# PLEKHA7 Pleckstrin homology domain-containing family A member 7 in Homo sapiens [Q6IQ23] (entries 1 to 177 of 355)

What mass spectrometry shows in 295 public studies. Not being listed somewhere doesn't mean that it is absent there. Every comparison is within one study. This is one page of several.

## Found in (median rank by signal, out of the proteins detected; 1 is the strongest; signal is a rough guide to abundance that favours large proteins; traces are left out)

iPSC-derived retinal pigment epithelium | rank 830 of 7600 (1 study)
kidney tubules | rank 680 of 5000 (1 study)
kidney tubulointerstitium | rank 940 of 6800 (1 study)
kidney cortex | rank 980 of 6200 (1 study)
renal proximal tubular epithelial cells | rank 1200 of 7500 (1 study)
renal proximal tubular epithelial cells (Homo sapiens with BK polyomavirus) | rank 1300 of 7500 (1 study)
urothelial cells | rank 1400 of 7500 (1 study)
urothelial cells (Homo sapiens with BK polyomavirus) | rank 1400 of 7500 (1 study)
iPSC-derived cardioids | rank 1200 of 4600 (1 study)
D283 Med cells | rank 1800 of 9600 (1 study)
retinal pigment epithelium | rank 1600 of 7100 (1 study)
MDA-MB-468 cells | rank 1800 of 8800 (2 studies, 890 to 2700)
esophagus | rank 1500 of 5800 (3 studies, 960 to 3400)
BT-20 cells | rank 1800 of 8100 (1 study)
right atrial appendage | rank 1300 of 3900 (1 study)
Calu-3 cells (Homo sapiens with Severe acute respiratory syndrome coronavirus 2) | rank 1900 of 7400 (3 studies, 1100 to 4000)
iPSC-derived cardiomyocytes | rank 1500 of 4600 (6 studies, 920 to 4100)
iPSC-derived cardiac cells | rank 1900 of 6800 (1 study)
Hep3B2.1-7 cells | rank 1900 of 6600 (1 study)
kidney | rank 1500 of 4200 (4 studies, 740 to 2400)
Capan-2 cells | rank 1500 of 3700 (2 studies, 1100 to 1800)
kidney organoids | rank 1600 of 4200 (1 study)
left ventricle myocardium | rank 1300 of 2800 (1 study)
LS180 cells | rank 2600 of 11000 (1 study)
liver spheroids | rank 2000 of 5900 (1 study)
pancreas | rank 1900 of 5400 (2 studies, 1600 to 2300)
hepatocytes | rank 1900 of 5100 (3 studies, 1800 to 2600)
OVCAR-8 cells | rank 2200 of 6600 (1 study)
differentiated neurons | rank 1600 of 3200 (1 study)
SKOV3-IP1 cells | rank 2200 of 6300 (1 study)
stem cell-derived cardiomyocyte aggregates | rank 1800 of 4000 (1 study)
pancreatic islets | rank 1900 of 4100 (2 studies, 1300 to 2400)
intestine | rank 1500 of 2600 (1 study)
luminal progenitor cells | rank 2200 of 5800 (1 study)
AsPC-1 cells | rank 2400 of 6700 (1 study)
colon goblet cells | rank 2400 of 6800 (1 study)
pancreatic cancer cells | rank 2300 of 6300 (1 study)
HaCaT cells | rank 2500 of 7100 (4 studies, 2200 to 5300)
SU.86.86 cells | rank 2700 of 7900 (1 study)
Caco-2 cells | rank 2600 of 6800 (3 studies, 2300 to 2600)
exocrine pancreas parenchyma | rank 2400 of 5900 (1 study)
VL-17A cells | rank 2500 of 6100 (1 study)
A549-ACE2 cells (Homo sapiens with Severe acute respiratory syndrome coronavirus 2) | rank 2500 of 6300 (1 study)
KBM-7 cells | rank 2800 of 7500 (1 study)
cardiac organoids | rank 2400 of 5200 (2 studies, 1900 to 2800)
OE33 cells | rank 2400 of 5500 (1 study)
Calu-3 cells | rank 2800 of 7400 (2 studies, 1800 to 3900)
nasal mucosa | rank 2100 of 4000 (1 study)
A549-ACE2 cells | rank 2700 of 6300 (1 study)
HaCaT cells (Homo sapiens with Human alphaherpesvirus 1) | rank 2600 of 5800 (1 study)
tumor | rank 2700 of 6200 (1 study)
exocrine pancreas | rank 2800 of 6700 (1 study)
SK-OV-3 cells | rank 2400 of 4800 (3 studies, 1800 to 2700)
HEK293 Flp-In cells | rank 3200 of 8400 (1 study)
Caco-2 cells (Homo sapiens with Severe acute respiratory syndrome coronavirus 2) | rank 2500 of 5200 (3 studies, 2100 to 2800)
colorectal cancer organoids | rank 2800 of 6300 (2 studies, 2700 to 2900)
MCF7 and T47D cells | rank 3000 of 7400 (1 study)
prostate cancer organoids | rank 3000 of 7100 (1 study)
NCI-H1568 cells | rank 3000 of 7200 (1 study)
iPSC-derived astrocytes (Homo sapiens with JC polyomavirus) | rank 3100 of 7600 (1 study)
HPAC cells | rank 2800 of 6100 (1 study)
A1847 cells | rank 2400 of 4400 (1 study)
blastocyst | rank 2800 of 5800 (1 study)
QBI-293 cells | rank 3100 of 7000 (1 study)
NCI-H929 cells | rank 3400 of 8500 (1 study)
metastatic pancreatic ductal adenocarcinoma tumor | rank 3100 of 7000 (1 study)
LS1034 cells | rank 3300 of 7900 (1 study)
enteroids | rank 3000 of 6300 (1 study)
MM.1S cells | rank 2900 of 6100 (4 studies, 1500 to 3800)
intestinal organoid monolayers (Homo sapiens with microbial community) | rank 3000 of 6300 (1 study)
skin tumor | rank 3100 of 6500 (1 study)
trophoblast stem cells | rank 2800 of 5200 (2 studies, 2000 to 3500)
embryonic stem cells | rank 3600 of 9000 (3 studies, 3600 to 4100)
left ventricle | rank 3100 of 6700 (2 studies, 3000 to 3200)
liver | rank 3000 of 6100 (5 studies, 2300 to 3700)
proximal tubular epithelial cells | rank 3100 of 6400 (1 study)
jejunal enterocytes | rank 3100 of 6200 (1 study)
transplanted colon organoids | rank 2700 of 4700 (1 study)
Panc 10.05 cells | rank 3000 of 5500 (1 study)
nasal epithelium ALI culture (Homo sapiens with Severe acute respiratory syndrome coronavirus 2) | rank 2600 of 4300 (1 study)
SW1990 cells | rank 3400 of 7000 (1 study)
SK-MEL-28 cells | rank 4200 of 11000 (1 study)
HepG2 cells | rank 3600 of 7800 (11 studies, middle half 2700 to 4400)
nasal epithelium ALI culture | rank 2700 of 4300 (1 study)
hippocampus | rank 3000 of 5300 (1 study)
KM12L4a cells | rank 3100 of 5600 (1 study)
HT-29 cells | rank 3900 of 9100 (3 studies, 1200 to 5200)
LNCaP cells | rank 3900 of 8800 (1 study)
iPSC-derived astrocytes | rank 3200 of 6100 (2 studies, 2400 to 4100)
SNU-423 cells | rank 3400 of 6600 (1 study)
HEK293T cells | rank 3500 of 7100 (6 studies, 2400 to 6100)
prostate cancer cells | rank 4100 of 9600 (1 study)
lung | rank 4200 of 9800 (2 studies, 4000 to 4400)
intestinal epithelial cell monolayers | rank 3200 of 5500 (1 study)
jejunal mucosa | rank 3500 of 6400 (1 study)
Flp-In T-REx 293 cells | rank 4000 of 8300 (1 study)
NCI-H660 cells | rank 4300 of 9500 (1 study)
1321N1 cells | rank 4600 of 11000 (1 study)
colon organoids | rank 3800 of 7500 (1 study)
HPAF-II cells | rank 3100 of 4900 (1 study)
MDA-MB-231 cells | rank 3600 of 6400 (5 studies, 1200 to 6000)
MFM223 and MDA-MB-231 cells | rank 3800 of 6900 (1 study)
interventricular septum | rank 3300 of 5400 (1 study)
Huh7 cells (Homo sapiens with Severe acute respiratory syndrome coronavirus 2) | rank 2900 of 4200 (1 study)
T-REx-293 cells | rank 3800 of 7100 (2 studies, 2500 to 5200)
cerebral organoids | rank 3800 of 6800 (3 studies, 2500 to 3900)
myocardium | rank 3600 of 6000 (1 study)
EGI-1 cells | rank 3500 of 5800 (1 study)
MCF7 cells | rank 3800 of 6600 (9 studies, middle half 2400 to 4300)
MCF10A cells | rank 3800 of 6300 (1 study)
A549 cells | rank 4100 of 7400 (9 studies, middle half 3600 to 4600)
midbrain organoids | rank 3800 of 6300 (1 study)
embryoid bodies | rank 4100 of 7200 (1 study)
heart left ventricle | rank 3600 of 5500 (3 studies, 810 to 4500)
CA1 region of hippocampus | rank 3500 of 5300 (1 study)
germinal vesicle oocytes | rank 3800 of 6000 (1 study)
CaOV3 cells | rank 3500 of 5000 (1 study)
pancreatic stroma | rank 3600 of 5300 (1 study)
lung adenocarcinoma cells | rank 4100 of 7100 (2 studies, 2700 to 5500)
ovarian tumor | rank 4600 of 8900 (1 study)
H441 cells | rank 4300 of 7700 (2 studies, 3700 to 5000)
HEK293 cells | rank 4200 of 7200 (10 studies, middle half 3700 to 4700)
Huh7 cells | rank 4100 of 6800 (4 studies, 2500 to 4200)
neural progenitor cells | rank 4300 of 7500 (2 studies, 3800 to 4700)
U2OS cells | rank 4100 of 6700 (3 studies, 2800 to 4500)
SW620 cells | rank 4100 of 6800 (3 studies, 3900 to 4400)
HAP1 cells | rank 4200 of 7100 (9 studies, middle half 4000 to 4500)
PSN1 cells | rank 4800 of 8900 (1 study)
KYSE-270 cells | rank 4600 of 8300 (1 study)
2-cell embryo | rank 3900 of 6100 (1 study)
Jurkat cells | rank 4400 of 7500 (3 studies, 2100 to 5200)
PC-3 cells | rank 3900 of 5900 (2 studies, 1600 to 6200)
skin organoid epidermis | rank 4400 of 7100 (1 study)
organotypic epidermis | rank 4300 of 6700 (1 study)
SW480 cells | rank 4700 of 7900 (3 studies, 4500 to 4800)
KM12 cells | rank 4300 of 6700 (1 study)
22Rv1 cells | rank 4100 of 6000 (3 studies, 2400 to 4800)
gastric cancer cell lines | rank 4600 of 7500 (1 study)
COR-L24 cells | rank 4900 of 8500 (1 study)
Ishikawa cells | rank 4400 of 6800 (1 study)
A549 cells (Homo sapiens with Influenza A virus) | rank 5000 of 8800 (2 studies, 3800 to 6300)
PANC-1 cells | rank 4500 of 6800 (2 studies, 3800 to 5200)
foreskin fibroblasts | rank 5100 of 9000 (1 study)
Merkel cell carcinoma xenograft tumor (Homo sapiens with Mus musculus) | rank 5700 of 11000 (1 study)
SK-MEL-2 cells | rank 4900 of 8000 (1 study)
DLD-1 cells | rank 5300 of 9300 (2 studies, 4300 to 6300)
colorectal tumor | rank 5000 of 8000 (2 studies, 4000 to 5900)
BT-474 cells | rank 4900 of 8000 (2 studies, 3600 to 6300)
HCT116 cells | rank 5800 of 11000 (1 study)
DAOY cells | rank 4700 of 7000 (1 study)
293T cells | rank 4900 of 7600 (1 study)
293T cells (Homo sapiens with Severe acute respiratory syndrome coronavirus 2) | rank 5000 of 7600 (1 study)
induced pluripotent stem cells | rank 5100 of 7700 (4 studies, 4600 to 6600)
iPSC-derived neuronal cells | rank 5100 of 7600 (1 study)
JJN-3 cells | rank 5400 of 8400 (1 study)
prefrontal cortex | rank 5500 of 8500 (1 study)
cultured cancer cells | rank 5500 of 8300 (1 study)
SW1463 cells | rank 5900 of 8600 (1 study)
iPSC-derived neural cells | rank 5800 of 8300 (1 study)

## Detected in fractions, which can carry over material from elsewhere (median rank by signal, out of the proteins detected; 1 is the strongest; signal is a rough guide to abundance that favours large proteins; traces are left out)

T47D cells, mitochondria | rank 300 of 2100 (1 study)
MCF-12F cells, mitochondria | rank 460 of 2100 (1 study)
MDA-MB-231 cells, mitochondria | rank 540 of 2100 (1 study)
Jurkat cells, extracellular vesicles | rank 1000 of 4600 (1 study)
A549 cells, early endosomes (Homo sapiens with Influenza A virus) | rank 1700 of 7400 (1 study)
glioblastoma cells, mitochondria-associated membranes | rank 2000 of 7500 (1 study)

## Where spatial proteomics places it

mitochondrion (UniProt gives cell junction and adherens junction) | NCI-H1568 cells
cytosol, including cytoskeleton | U251 cells
actin cytoskeleton | HEK293 cells

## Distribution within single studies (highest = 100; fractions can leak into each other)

ovary cancer cell lines 100, prostate cancer cell lines 95, urinary tract cancer cells 91, pancreas cancer cell lines 89, down to autonomic ganglia cancer cell lines 15
SK-BR-3 cells 100, MCF7 cells 87, HCC1954 cells 83, HCC1937 cells 66, down to BT-549 cells 36
CAL-51 cells 100, BT-20 cells 47, MCF7 cells 39, HCC1419 cells 36, down to MDA-MB-157 cells 20
hepatocytes 100
HT-29 cells 100, induced pluripotent stem cells 45, RKO cells 13
embryoid bodies 100, embryonic stem cells 72, foreskin fibroblasts 39
embryoid bodies 100, embryonic stem cells 47, foreskin fibroblasts 47
PF-382 cells 100, REH cells 99, CCRF-HSB-2 cells 92, MOLT-4 cells 91, down to NALM-6 cells 9
SU.86.86 cells 100, KYSE-270 cells 29, COR-L24 cells 26